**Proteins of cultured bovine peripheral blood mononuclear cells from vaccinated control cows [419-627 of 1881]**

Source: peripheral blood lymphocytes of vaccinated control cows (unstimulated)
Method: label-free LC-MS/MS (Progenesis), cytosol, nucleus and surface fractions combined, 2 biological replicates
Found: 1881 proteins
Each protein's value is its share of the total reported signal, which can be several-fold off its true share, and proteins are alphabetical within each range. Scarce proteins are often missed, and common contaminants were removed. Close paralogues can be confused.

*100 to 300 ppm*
Gene name	Protein
A2VDN8_BOVIN	
A4FUC2_BOVIN	
A4FUD0_BOVIN	
A4FUZ3_BOVIN	
A4FV12_BOVIN	
A4IFP6_BOVIN	
A5D7U9_BOVIN	
A5D980_BOVIN	
A5PJY9_BOVIN	
A6H7H3_BOVIN	
A6QLR2_BOVIN	
A6QLS9_BOVIN	
A6QLT9_BOVIN	
A6QP36_BOVIN	
A6QPF9_BOVIN	
A6QQN2_BOVIN	
A6QQP4_BOVIN	
A6QQV8_BOVIN	
A7E3C8_BOVIN	
A7MBG8_BOVIN	
A7YWH5_BOVIN	
A7YWN9_BOVIN	
A7Z018_BOVIN	
A7Z057_BOVIN	
ACO1	EntrezGene
ACTL6B	Actin-like protein 6B
ADD1	HGNC Symbol
ADSL	EntrezGene
ALCAM	EntrezGene
ALDH9A1	EntrezGene
ANP32E	EntrezGene
ANXA4_BOVIN	UniProtKB/Swiss-Prot
ANXA7_BOVIN	UniProtKB/Swiss-Prot
AP1B1	EntrezGene
APMAP_BOVIN	UniProtKB/Swiss-Prot
APOD	EntrezGene
ARHGEF1	HGNC Symbol
ARL6IP5	PRA1 family protein 3
ASXL3	HGNC Symbol
ATP2A2	HGNC Symbol
ATP6V1B2	V-type proton ATPase subunit B, brain isoform
BAZ1B	HGNC Symbol
BUB3	Mitotic checkpoint protein BUB3
C1QBP	Complement component 1 Q subcomponent-binding protein, mitochondrial
C3V9V7_BOVIN	
CA2	EntrezGene
CD3G_BOVIN	UniProtKB/Swiss-Prot
CD63	CD63 antigen
CD79A	B-cell antigen receptor complex-associated protein alpha chain
CD79B	HGNC Symbol
CISD2_BOVIN	UniProtKB/Swiss-Prot
CMAS	N-acylneuraminate cytidylyltransferase
CNN2	Calponin-2
CNP	2',3'-cyclic-nucleotide 3'-phosphodiesterase
COPB1	Coatomer subunit beta
COPB2	EntrezGene
CSNK2A1	Casein kinase II subunit alpha
CTSB	Cathepsin B
CYP3A4	EntrezGene
DDB1_BOVIN	UniProtKB/Swiss-Prot
DIAPH1	HGNC Symbol
DPP3	EntrezGene
DPYSL2	Dihydropyrimidinase-related protein 2
E1B748_BOVIN	
E1BBY7_BOVIN	
E1BCS3_BOVIN	
E1BJK2_BOVIN	
E1BJW6_BOVIN	
EFTU_BOVIN	UniProtKB/Swiss-Prot
EHD1	EntrezGene
EIF2S3	Eukaryotic translation initiation factor 2 subunit 3
EIF3A	HGNC Symbol
EIF3C	Eukaryotic translation initiation factor 3 subunit C
EIF3D	Eukaryotic translation initiation factor 3 subunit D
EML4	HGNC Symbol
EMP3	Epithelial membrane protein 3
ENSBTAP00000012357	
ENSBTAP00000019733	
EPB42	Protein 4.2
ERAP1	EntrezGene
ERP44	Endoplasmic reticulum resident protein 44
ESTD_BOVIN	UniProtKB/Swiss-Prot
ETF1	Eukaryotic peptide chain release factor subunit 1
F1MEZ5_BOVIN	
F1MMK8_BOVIN	
F1MSH2_BOVIN	
F1MTX7_BOVIN	
F1MW91_BOVIN	
F1MWX8_BOVIN	
F1MYG0_BOVIN	
F1MZ38_BOVIN	
F1N2F2_BOVIN	
F1N4U9_BOVIN	
GC	EntrezGene
GIMAP5	EntrezGene
GIMAP8	HGNC Symbol
GLG1	HGNC Symbol
GMFG	Glia maturation factor gamma
GYPC	EntrezGene
HADHB	Trifunctional enzyme subunit beta, mitochondrial
HMOX1_BOVIN	UniProtKB/Swiss-Prot
INPP5D	EntrezGene
KIAA1967	HGNC Symbol
LGALS1	Galectin-1
LRPPRC	HGNC Symbol
M6PR	Cation-dependent mannose-6-phosphate receptor
MCM3	EntrezGene
NCPR_BOVIN	UniProtKB/Swiss-Prot
NDUFS1	NADH-ubiquinone oxidoreductase 75 kDa subunit, mitochondrial
NPEPPS	HGNC Symbol
NPTN	EntrezGene
NUCB1	Nucleobindin-1
NUP210	HGNC Symbol
PABPC1	Polyadenylate-binding protein 1
PAK1	Serine/threonine-protein kinase PAK 1
PCCA	EntrezGene
PCNA	Proliferating cell nuclear antigen
PCYOX1	Prenylcysteine oxidase 1
PDIA5_BOVIN	UniProtKB/Swiss-Prot
PDS5A	HGNC Symbol
PFKL/PFKM	ATP-dependent 6-phosphofructokinase, liver type
PGLYRP1	Peptidoglycan recognition protein 1
PIP4K2A	HGNC Symbol
PLRG1_BOVIN	UniProtKB/Swiss-Prot
PRDX3	Thioredoxin-dependent peroxide reductase, mitochondrial
PRDX5	Peroxiredoxin-5, mitochondrial
PSD11_BOVIN	UniProtKB/Swiss-Prot
PSD12_BOVIN	UniProtKB/Swiss-Prot
PSMD13	EntrezGene
PSMD6	EntrezGene
PSMD7	26S proteasome non-ATPase regulatory subunit 7
PYGB	EntrezGene
Q08DB4_BOVIN	
Q08E01_BOVIN	
Q0P5E0_BOVIN	
Q0P5F6_BOVIN	
Q0VCV0_BOVIN	
Q148D3_BOVIN	
Q1RMM9_BOVIN	
Q29RQ2_BOVIN	
Q2QJG7_BOVIN	
Q3SWY7_BOVIN	
Q3SX47_BOVIN	
Q3SYT9_BOVIN	
Q3SZ81_BOVIN	
Q3SZZ9_BOVIN	
Q3T076_BOVIN	
Q58DL4_BOVIN	
Q58DW7_BOVIN	
Q5E9E0_BOVIN	
Q5EAA6_BOVIN	
RAB18_BOVIN	UniProtKB/Swiss-Prot
RAB21	EntrezGene
RAB5C_BOVIN	UniProtKB/Swiss-Prot
RBBP4_BOVIN	UniProtKB/Swiss-Prot
RBM39	HGNC Symbol
RHOA	Transforming protein RhoA
RL36_BOVIN	UniProtKB/Swiss-Prot
RPL10L	Large ribosomal subunit protein uL16-like
RPL13A	Large ribosomal subunit protein uL13
RPL23	Large ribosomal subunit protein uL14
RPL24	Large ribosomal subunit protein eL24
RPL27	Large ribosomal subunit protein eL27
RPL32	Large ribosomal subunit protein eL32
RPL8	Large ribosomal subunit protein uL2
RPS15A	Small ribosomal subunit protein uS8
RPS19	Small ribosomal subunit protein eS19
RPS20	Small ribosomal subunit protein uS10
RPS24	Small ribosomal subunit protein eS24
RPS7	Small ribosomal subunit protein eS7
RSL1D1	Ribosomal L1 domain-containing protein 1
RTCB	RNA-splicing ligase RtcB homolog
SEC11A	Signal peptidase complex catalytic subunit SEC11A
SEC22B	EntrezGene
SEMA4A	EntrezGene
SEPT1_BOVIN	UniProtKB/Swiss-Prot
SEPTIN2	Septin-2
SERPINB1	Leukocyte elastase inhibitor
SKIV2L2	EntrezGene
SMARCC2	HGNC Symbol
SNRPD2	Small nuclear ribonucleoprotein Sm D2
SNU13	NHP2-like protein 1
SODM_BOVIN	UniProtKB/Swiss-Prot
SRRM1	HGNC Symbol
SRSF1	Serine/arginine-rich splicing factor 1
SSB	Lupus La protein homolog
SSR1	Translocon-associated protein subunit alpha
SSRD_BOVIN	UniProtKB/Swiss-Prot
SUCB2_BOVIN	UniProtKB/Swiss-Prot
SUPT5H	EntrezGene
SYRC_BOVIN	UniProtKB/Swiss-Prot
TCRA	EntrezGene
THBS1	EntrezGene
THIL_BOVIN	UniProtKB/Swiss-Prot
THIM_BOVIN	UniProtKB/Swiss-Prot
TM9SF2	HGNC Symbol
TNR6_BOVIN	UniProtKB/Swiss-Prot
TPR	HGNC Symbol
TXNRD1	Thioredoxin reductase 1, cytoplasmic
USO1	General vesicular transport factor p115
VARS	HGNC Symbol
VAT1	HGNC Symbol
VATA_BOVIN	UniProtKB/Swiss-Prot
VPS35	Vacuolar protein sorting-associated protein 35
VRK1	EntrezGene
XPP1_BOVIN	UniProtKB/Swiss-Prot
YARS	EntrezGene
YWHAQ	14-3-3 protein theta
ZAP70	HGNC Symbol